B4E2I9, Semaphorin-3C, Homo sapiens

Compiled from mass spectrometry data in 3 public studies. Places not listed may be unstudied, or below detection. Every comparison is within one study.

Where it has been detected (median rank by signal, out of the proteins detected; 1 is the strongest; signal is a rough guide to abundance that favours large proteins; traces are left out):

• coronary artery smooth muscle cells	#2000 of 4000 (1 study)

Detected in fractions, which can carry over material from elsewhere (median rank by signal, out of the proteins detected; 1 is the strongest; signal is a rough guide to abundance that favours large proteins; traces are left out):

• RPE-1 cells, cell-derived extracellular matrix	#350 of 1200 (1 study)

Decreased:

• HSV-1 infection 36 h vs 0 h — human gingival fibroblasts cultured in vitro — 2.1x (n=3)
• HSV-1 infection 48 h vs 0 h — human gingival fibroblasts cultured in vitro — 2x (n=3)
• HSV-1 infection 72 h vs 0 h — human gingival fibroblasts cultured in vitro — 2x (n=3)